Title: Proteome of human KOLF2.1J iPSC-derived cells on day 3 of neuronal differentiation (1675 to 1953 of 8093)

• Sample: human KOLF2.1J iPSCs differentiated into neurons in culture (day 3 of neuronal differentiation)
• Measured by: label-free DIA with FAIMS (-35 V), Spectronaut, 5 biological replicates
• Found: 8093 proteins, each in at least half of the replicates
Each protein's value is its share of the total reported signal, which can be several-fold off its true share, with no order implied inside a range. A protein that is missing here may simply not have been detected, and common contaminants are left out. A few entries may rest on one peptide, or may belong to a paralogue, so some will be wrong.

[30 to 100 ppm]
• A0A1W2PRB8, Cofactor required for Sp1 transcriptional activation subunit 6
• AARS2, Alanine--tRNA ligase, mitochondrial [Q5JTZ9]
• ABAT, 4-aminobutyrate aminotransferase, mitochondrial [P80404]
• ABCD3, ATP-binding cassette sub-family D member 3 [P28288]
• ABCF2, ATP-binding cassette sub-family F member 2 [Q9UG63]
• ACOT9, Acyl-coenzyme A thioesterase 9, mitochondrial [Q9Y305]
• AGAP1, Arf-GAP with GTPase, ANK repeat and PH domain-containing protein 1 [Q9UPQ3]
• AHCTF1, Protein ELYS [Q8WYP5]
• AP3M1, AP-3 complex subunit mu-1 [Q9Y2T2]
• ARFGAP1, ADP-ribosylation factor GTPase-activating protein 1 [Q8N6T3]
• ARPC1A, Actin-related protein 2/3 complex subunit 1A [Q92747]
• ASCC2, Activating signal cointegrator 1 complex subunit 2 [Q9H1I8]
• ATP5MF, ATP synthase F(0) complex subunit f, mitochondrial [P56134]
• ATP5MK, ATP synthase F(0) complex subunit k, mitochondrial [Q96IX5]
• ATP6V1H, V-type proton ATPase subunit H [Q9UI12]
• B4DLN1, Mitochondrial dicarboxylate carrier
• BABAM1, BRISC and BRCA1-A complex member 1 [Q9NWV8]
• BCAM, Basal cell adhesion molecule [P50895]
• BCL7A, B-cell CLL/lymphoma 7 protein family member A [Q4VC05]
• BDH2, Dehydrogenase/reductase SDR family member 6 [Q9BUT1]
• BET1, BET1 homolog [O15155]
• BRI3BP, BRI3-binding protein [Q8WY22]
• BZW1, eIF5-mimic protein 2 [Q7L1Q6]
• CARHSP1, Calcium-regulated heat-stable protein 1 [Q9Y2V2]
• CASP3, Caspase-3 [P42574]
• CBL, E3 ubiquitin-protein ligase CBL [P22681]
• CBX1, Chromobox protein homolog 1 [P83916]
• CCNY, Cyclin-Y [Q8ND76]
• CD276, CD276 antigen [Q5ZPR3]
• CDC5L, Cell division cycle 5-like protein [Q99459]
• CDCA8, Borealin [Q53HL2]
• CDKAL1, Threonylcarbamoyladenosine tRNA methylthiotransferase [Q5VV42]
• CENPV, Centromere protein V [Q7Z7K6]
• CFL2, Cofilin-2 [Q9Y281]
• CHCHD3, MICOS complex subunit MIC19 [Q9NX63]
• CHD2, Chromodomain-helicase-DNA-binding protein 2 [O14647]
• CHMP4B, Charged multivesicular body protein 4b [Q9H444]
• CIAPIN1, Anamorsin [Q6FI81]
• CLPX, ATP-dependent clpX-like chaperone, mitochondrial [O76031]
• CMC1, COX assembly mitochondrial protein homolog [Q7Z7K0]
• CNP, 2',3'-cyclic-nucleotide 3'-phosphodiesterase [P09543]
• COL4A2, Collagen alpha-2(IV) chain [P08572]
• COPS6, COP9 signalosome complex subunit 6 [Q7L5N1]
• COPS8, COP9 signalosome complex subunit 8 [Q99627]
• CORO1A, Coronin-1A [P31146]
• CPPED1, Serine/threonine-protein phosphatase CPPED1 [Q9BRF8]
• CPT2, Carnitine O-palmitoyltransferase 2, mitochondrial [P23786]
• CSNK1E, Casein kinase I isoform epsilon [P49674]
• CSNK2A2, Casein kinase II subunit alpha' [P19784]
• CSRP2, Cysteine and glycine-rich protein 2 [Q16527]
• CUTA, Protein CutA [O60888]
• CWC15, Spliceosome-associated protein CWC15 homolog [Q9P013]
• CYFIP2, Cytoplasmic FMR1-interacting protein 2 [Q96F07]
• DDX20, Probable ATP-dependent RNA helicase DDX20 [Q9UHI6]
• DDX52, Probable ATP-dependent RNA helicase DDX52 [Q9Y2R4]
• DERL1, Derlin-1 [Q9BUN8]
• DICER1, Endoribonuclease Dicer [Q9UPY3]
• DLAT, Dihydrolipoyllysine-residue acetyltransferase component of pyruvate dehydrogenase complex, mitochondrial [P10515]
• DNAJB11, DnaJ homolog subfamily B member 11 [Q9UBS4]
• DNAJC2, DnaJ homolog subfamily C member 2 [Q99543]
• DNMT3A, DNA (cytosine-5)-methyltransferase 3A [Q9Y6K1]
• DNPEP, Aspartyl aminopeptidase [Q9ULA0]
• DNTTIP2, Deoxynucleotidyltransferase terminal-interacting protein 2 [Q5QJE6]
• DOLPP1, Dolichyldiphosphatase 1 [Q86YN1]
• DOT1L, Histone-lysine N-methyltransferase, H3 lysine-79 specific [Q8TEK3]
• EIF1B, Eukaryotic translation initiation factor 1b [O60739]
• EIF2B4 [A0A087WTA5]
• EIF3F, Eukaryotic translation initiation factor 3 subunit F [O00303]
• EIF3J, Eukaryotic translation initiation factor 3 subunit J [O75822]
• EIF4E2, Eukaryotic translation initiation factor 4E type 2 [B8ZZ50]
• ELP3, Elongator complex protein 3 [Q9H9T3]
• EML4, Echinoderm microtubule-associated protein-like 4 [Q9HC35]
• EPHB1, Ephrin type-B receptor 1 [P54762]
• EPHX1, Epoxide hydrolase 1 [P07099]
• ESYT2, Extended synaptotagmin-2 [A0FGR8]
• EXOSC5, Exosome complex component RRP46 [Q9NQT4]
• FAM50A, Protein FAM50A [Q14320]
• FHL1, Four and a half LIM domains protein 1 [Q13642]
• FLAD1, FAD synthase [Q8NFF5]
• FOXRED1, FAD-dependent oxidoreductase domain-containing protein 1 [Q96CU9]
• GAPVD1, GTPase-activating protein and VPS9 domain-containing protein 1 [Q14C86]
• GATAD2B, Transcriptional repressor p66-beta [Q8WXI9]
• GEMIN4, Gem-associated protein 4 [P57678]
• GIT1, GIT ArfGAP 1 [A0A0C4DGN6]
• GLDC, Glycine dehydrogenase (decarboxylating), mitochondrial [P23378]
• GNE, Bifunctional UDP-N-acetylglucosamine 2-epimerase/N-acetylmannosamine kinase [Q9Y223]
• GNL1, Guanine nucleotide-binding protein-like 1 [P36915]
• GNL3, Guanine nucleotide-binding protein-like 3 [Q9BVP2]
• GNS, N-acetylglucosamine-6-sulfatase [P15586]
• GOLT1B, Vesicle transport protein GOT1B [Q9Y3E0]
• GRB2, Growth factor receptor-bound protein 2 [P62993]
• GTF2E1, General transcription factor IIE subunit 1 [P29083]
• GTF3C5, General transcription factor 3C polypeptide 5 [Q9Y5Q8]
• GYS1, Glycogen [starch] synthase, muscle [P13807]
• H0YHG0, DnaJ homolog subfamily C member 14
• HELLS, Lymphoid-specific helicase [Q9NRZ9]
• HEXIM1, Protein HEXIM1 [O94992]
• HIBADH, 3-hydroxyisobutyrate dehydrogenase, mitochondrial [P31937]
• HK2, Hexokinase-2 [P52789]
• HNRNPH2, Heterogeneous nuclear ribonucleoprotein H2 [P55795]
• IST1, IST1 homolog [P53990]
• ITPA, Inosine triphosphate pyrophosphatase [Q9BY32]
• KIF11, Kinesin-like protein KIF11 [P52732]
• KIF4A, Chromosome-associated kinesin KIF4A [O95239]
• LAMA5, Laminin subunit alpha-5 [O15230]
• LBR, Delta(14)-sterol reductase LBR [Q14739]
• LCMT1, Leucine carboxyl methyltransferase 1 [Q9UIC8]
• LETM1, Mitochondrial proton/calcium exchanger protein [O95202]
• LNPK, Endoplasmic reticulum junction formation protein lunapark [Q9C0E8]
• LRBA, Lipopolysaccharide-responsive and beige-like anchor protein [P50851]
• LRP1, Prolow-density lipoprotein receptor-related protein 1 [Q07954]
• LYPLA1, Acyl-protein thioesterase 1 [O75608]
• MAP2K3, Dual specificity mitogen-activated protein kinase kinase 3 [P46734]
• MAPK14, Mitogen-activated protein kinase 14 [Q16539]
• MFGE8, Lactadherin [Q08431]
• MLLT1, Protein ENL [Q03111]
• MMS19, MMS19 nucleotide excision repair protein homolog [Q96T76]
• MMUT, Methylmalonyl-CoA mutase, mitochondrial [P22033]
• MRC2, C-type mannose receptor 2 [Q9UBG0]
• MROH1, Maestro heat-like repeat-containing protein family member 1 [Q8NDA8]
• MRPL13, Large ribosomal subunit protein uL13m [Q9BYD1]
• MRPL17, Large ribosomal subunit protein bL17m [Q9NRX2]
• MRPL20, Large ribosomal subunit protein bL20m [Q9BYC9]
• MRPL40, Large ribosomal subunit protein mL40 [Q9NQ50]
• MRPL48, Large ribosomal subunit protein mL48 [Q96GC5]
• MRTO4, mRNA turnover protein 4 homolog [Q9UKD2]
• MSI2, RNA-binding protein Musashi homolog 2 [Q96DH6]
• MTA3, Metastasis-associated protein MTA3 [Q9BTC8]
• MTMR6, Phosphatidylinositol-3,5-bisphosphate 3-phosphatase MTMR6 [Q9Y217]
• MYO1C, Unconventional myosin-Ic [O00159]
• MYO5A, Unconventional myosin-Va [Q9Y4I1]
• MYO5C, Unconventional myosin-Vc [Q9NQX4]
• NAA25, N-alpha-acetyltransferase 25, NatB auxiliary subunit [Q14CX7]
• NACC1, Nucleus accumbens-associated protein 1 [Q96RE7]
• NAMPT, Nicotinamide phosphoribosyltransferase [P43490]
• NCBP2, Nuclear cap-binding protein subunit 2 [P52298]
• NDUFA4, Cytochrome c oxidase subunit NDUFA4 [O00483]
• NDUFAF2, NADH dehydrogenase [ubiquinone] 1 alpha subcomplex assembly factor 2 [Q8N183]
• NEK9, Serine/threonine-protein kinase Nek9 [Q8TD19]
• NELFA, Negative elongation factor A [Q9H3P2]
• NHLRC2, NHL repeat-containing protein 2 [Q8NBF2]
• NLE1, Notchless protein homolog 1 [Q9NVX2]
• NOC2L, Nucleolar complex protein 2 homolog [Q9Y3T9]
• NOL10, Nucleolar protein 10 [Q9BSC4]
• NPR2, Atrial natriuretic peptide receptor 2 [P20594]
• NRDC, Nardilysin [O43847]
• NUDT1, Oxidized purine nucleoside triphosphate hydrolase [P36639]
• NUMBL, Numb-like protein [Q9Y6R0]
• NUP188, Nucleoporin NUP188 [Q5SRE5]
• NUP210, Nuclear pore membrane glycoprotein 210 [Q8TEM1]
• NUP37, Nucleoporin Nup37 [Q8NFH4]
• OGFR, Opioid growth factor receptor [Q9NZT2]
• OGT, UDP-N-acetylglucosamine--peptide N-acetylglucosaminyltransferase 110 kDa subunit [O15294]
• ORC3, Origin recognition complex subunit 3 [Q9UBD5]
• ORMDL3, ORM1-like protein 3 [Q8N138]
• P3H1, Prolyl 3-hydroxylase 1 [Q32P28]
• PAK2, Serine/threonine-protein kinase PAK 2 [Q13177]
• PALS2, Protein PALS2 [Q9NZW5]
• PAPOLA, Poly(A) polymerase alpha [P51003]
• PARN, Poly(A)-specific ribonuclease PARN [O95453]
• PBRM1, Protein polybromo-1 [Q86U86]
• PDAP1, 28 kDa heat- and acid-stable phosphoprotein [Q13442]
• PDCD4, Programmed cell death protein 4 [Q53EL6]
• PDCD5, Programmed cell death protein 5 [O14737]
• PDK3, [Pyruvate dehydrogenase (acetyl-transferring)] kinase isozyme 3, mitochondrial [Q15120]
• PDXDC1, Pyridoxal-dependent decarboxylase domain-containing protein 1 [Q6P996]
• PFKP, ATP-dependent 6-phosphofructokinase, platelet type [Q01813]
• PGM2, Phosphopentomutase [Q96G03]
• PGRMC2, Membrane-associated progesterone receptor component 2 [O15173]
• PHF14, PHD finger protein 14 [O94880]
• PIGT, GPI-anchor transamidase component PIGT [Q969N2]
• PITPNB, Phosphatidylinositol transfer protein beta isoform [P48739]
• PKM [H3BR70]
• PLBD2, Putative phospholipase B-like 2 [Q8NHP8]
• PLEKHG2, Pleckstrin homology domain-containing family G member 2 [Q9H7P9]
• PLK1, Serine/threonine-protein kinase PLK1 [P53350]
• POLA1, DNA polymerase alpha catalytic subunit [P09884]
• POLDIP2, Polymerase delta-interacting protein 2 [Q9Y2S7]
• POLE3, DNA polymerase epsilon subunit 3 [Q9NRF9]
• POLR1G, DNA-directed RNA polymerase I subunit RPA34 [O15446]
• PPFIA1, PTPRF interacting protein alpha 1 [A0A2R8Y7R9]
• PPM1B, Protein phosphatase 1B [O75688]
• PPP1R10, Serine/threonine-protein phosphatase 1 regulatory subunit 10 [Q96QC0]
• PPP1R14A, Protein phosphatase 1 regulatory subunit 14A [Q96A00]
• PREX1, Phosphatidylinositol 3,4,5-trisphosphate-dependent Rac exchanger 1 protein [Q8TCU6]
• PRKAR1A, cAMP-dependent protein kinase type I-alpha regulatory subunit [P10644]
• PRKAR2A, cAMP-dependent protein kinase type II-alpha regulatory subunit [P13861]
• PRPF40B, Pre-mRNA-processing factor 40 homolog B [Q6NWY9]
• PRPH, Peripherin [P41219]
• PRTG, Protogenin [Q2VWP7]
• PSMA5, Proteasome subunit alpha type-5 [P28066]
• PSMD4, 26S proteasome non-ATPase regulatory subunit 4 [Q5VWC4]
• PSMD8, 26S proteasome non-ATPase regulatory subunit 8 [P48556]
• PSMG2, Proteasome assembly chaperone 2 [Q969U7]
• PTGR1, Prostaglandin reductase 1 [Q14914]
• PTK2, Focal adhesion kinase 1 [Q05397]
• PUM1, Pumilio homolog 1 [Q14671]
• RAB3GAP2, Rab3 GTPase-activating protein non-catalytic subunit [Q9H2M9]
• RAB5A, Ras-related protein Rab-5A [P20339]
• RAD50, DNA repair protein RAD50 [Q92878]
• RANBP2, E3 SUMO-protein ligase RanBP2 [P49792]
• RBM15B, Putative RNA-binding protein 15B [Q8NDT2]
• RBM22, Pre-mRNA-splicing factor RBM22 [Q9NW64]
• RBM6, RNA-binding protein 6 [P78332]
• RFC1, Replication factor C subunit 1 [P35251]
• RHOT2, Mitochondrial Rho GTPase 2 [Q8IXI1]
• RIF1, Telomere-associated protein RIF1 [Q5UIP0]
• RMDN3, Regulator of microtubule dynamics protein 3 [Q96TC7]
• RNF2, E3 ubiquitin-protein ligase RING2 [Q99496]
• RPL10A, Large ribosomal subunit protein uL1 [P62906]
• RPL28, Large ribosomal subunit protein eL28 [P46779]
• RPL37A, Large ribosomal subunit protein eL43 [P61513]
• RPL3L, Ribosomal protein uL3-like [Q92901]
• RRAS2, Ras-related protein R-Ras2 [P62070]
• RSF1, Remodeling and spacing factor 1 [Q96T23]
• SARM1, NAD(+) hydrolase SARM1 [Q6SZW1]
• SEC23A, Protein transport protein Sec23A [Q15436]
• SEC23IP, SEC23-interacting protein [Q9Y6Y8]
• SEC24A, Protein transport protein Sec24A [O95486]
• SERINC1, Serine incorporator 1 [Q9NRX5]
• SF3B6, Splicing factor 3B subunit 6 [Q9Y3B4]
• SH3BP1, SH3 domain-binding protein 1 [Q9Y3L3]
• SKIC8, Superkiller complex protein 8 [Q9GZS3]
• SLC12A2, Solute carrier family 12 member 2 [P55011]
• SLC2A1, Solute carrier family 2, facilitated glucose transporter member 1 [P11166]
• SLC30A7, Zinc transporter 7 [Q8NEW0]
• SLC36A1, Proton-coupled amino acid transporter 1 [Q7Z2H8]
• SLC39A11, Zinc transporter ZIP11 [Q8N1S5]
• SMAP1, Stromal membrane-associated protein 1 [Q8IYB5]
• SNX19, Sorting nexin-19 [Q92543]
• SNX5, Sorting nexin-5 [Q9Y5X3]
• SORBS1, Sorbin and SH3 domain-containing protein 1 [Q9BX66]
• SRGAP2, SLIT-ROBO Rho GTPase-activating protein 2 [B7ZM87]
• SRPK1, SRSF protein kinase 1 [Q96SB4]
• SRSF4, Serine/arginine-rich splicing factor 4 [Q08170]
• STAU1, Double-stranded RNA-binding protein Staufen homolog 1 [O95793]
• STK39, STE20/SPS1-related proline-alanine-rich protein kinase [Q9UEW8]
• STRIP1, Striatin-interacting protein 1 [Q5VSL9]
• STT3B, Dolichyl-diphosphooligosaccharide--protein glycosyltransferase subunit STT3B [Q8TCJ2]
• STX12, Syntaxin-12 [Q86Y82]
• TAX1BP3, Tax1-binding protein 3 [O14907]
• TBCE, Tubulin-specific chaperone E [Q15813]
• TENM2, Teneurin-2 [Q9NT68]
• TFIP11, Tuftelin-interacting protein 11 [Q9UBB9]
• THBS3, Thrombospondin-3 [P49746]
• THOC1, THO complex subunit 1 [Q96FV9]
• TIMM17B, Mitochondrial import inner membrane translocase subunit Tim17-B [O60830]
• TMED9, Transmembrane emp24 domain-containing protein 9 [Q9BVK6]
• TMEM41A, Transmembrane protein 41A [Q96HV5]
• TNKS1BP1, 182 kDa tankyrase-1-binding protein [Q9C0C2]
• TOR1AIP1, Torsin-1A-interacting protein 1 [Q5JTV8]
• TPT1, Translationally-controlled tumor protein [P13693]
• TRIM21, E3 ubiquitin-protein ligase TRIM21 [P19474]
• TSEN34, tRNA-splicing endonuclease subunit Sen34 [Q9BSV6]
• TSG101, Tumor susceptibility gene 101 protein [Q99816]
• TST, Thiosulfate sulfurtransferase [Q16762]
• TTC4, Tetratricopeptide repeat protein 4 [O95801]
• TUBG1, Tubulin gamma-1 chain [P23258]
• TXNRD2, Thioredoxin reductase 2, mitochondrial [Q9NNW7]
• UBA3, NEDD8-activating enzyme E1 catalytic subunit [Q8TBC4]
• UBE4B, Ubiquitin conjugation factor E4 B [O95155]
• UCHL5, Ubiquitin carboxyl-terminal hydrolase isozyme L5 [Q9Y5K5]
• UNC119, Protein unc-119 homolog A [Q13432]
• USP11, Ubiquitin carboxyl-terminal hydrolase 11 [P51784]
• UTP15, U3 small nucleolar RNA-associated protein 15 homolog [Q8TED0]
• VPS33B, Vacuolar protein sorting-associated protein 33B [Q9H267]
• VPS36, Vacuolar protein-sorting-associated protein 36 [Q86VN1]
• VPS4B, Vacuolar protein sorting-associated protein 4B [O75351]
• WDR12, Ribosome biogenesis protein WDR12 [Q9GZL7]
• WDR48, WD repeat-containing protein 48 [Q8TAF3]
• XRCC1, DNA repair protein XRCC1 [P18887]
• YME1L1, ATP-dependent zinc metalloprotease YME1L1 [Q96TA2]
• YY1, Transcriptional repressor protein YY1 [P25490]
• ZC3H11A, Zinc finger CCCH domain-containing protein 11A [O75152]
• ZC3HC1, Zinc finger C3HC-type protein 1 [Q86WB0]
• ZEB2, Zinc finger E-box-binding homeobox 2 [O60315]
• ZNF516, Zinc finger protein 516 [Q92618]
• ZRANB2, Zinc finger Ran-binding domain-containing protein 2 [O95218]
• ZWILCH, Protein zwilch homolog [Q9H900]